# ppk2 – GDP-polyphosphate phosphotransferase, Pseudomonas aeruginosa

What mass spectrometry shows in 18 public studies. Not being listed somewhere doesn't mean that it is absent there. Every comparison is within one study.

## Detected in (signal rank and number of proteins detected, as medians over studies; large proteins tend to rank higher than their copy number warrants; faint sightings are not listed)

cultured cells (Pseudomonas aeruginosa with Pseudomonas phage WCHPA-P1)  rank 130 of 3400 (1 study)
cultured cells  rank 460 of 2800 (13 studies, middle half 330 to 800)
intracellular in epithelial cells (Pseudomonas aeruginosa with Homo sapiens)  rank 670 of 4200 (1 study)
cultured cells (Pseudomonas aeruginosa with Pseudomonas phage phiKZ)  rank 1300 of 3000 (2 studies, 720 to 1800)

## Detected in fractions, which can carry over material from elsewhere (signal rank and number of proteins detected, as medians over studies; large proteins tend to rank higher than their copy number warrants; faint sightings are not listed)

cultured cells, extracellular vesicles  rank 90 of 1800 (1 study)
cultured cells, cell surface  rank 190 of 930 (1 study)

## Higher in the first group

hydrogen peroxide (2 h) vs untreated 2 h control [Pseudomonas aeruginosa clinical isolate LESB58 grown in cation-adjusted Mueller-Hinton broth]: 2.2-fold (n=4)
tobramycin (2 h) vs untreated 2 h control [Pseudomonas aeruginosa clinical isolate LESlike1 grown in cation-adjusted Mueller-Hinton broth]: 1.5-fold (n=4)
hydrogen peroxide (2 h) vs untreated 2 h control [Pseudomonas aeruginosa clinical isolate LESlike1 grown in cation-adjusted Mueller-Hinton broth]: 1.5-fold (n=4)

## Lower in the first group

carbenicillin (4 h) vs untreated 4 h control [Pseudomonas aeruginosa clinical isolate LESB58 grown in cation-adjusted Mueller-Hinton broth]: 2.2-fold (n=4)

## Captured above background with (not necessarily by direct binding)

virion-packaged gp93-FLAG pull-down vs mNeonGreen-FLAG pull-down [anti-FLAG pull-downs from Pseudomonas aeruginosa PAO1 cells infected with phage phiKZ for 15 min]: 3.7-fold (n=3)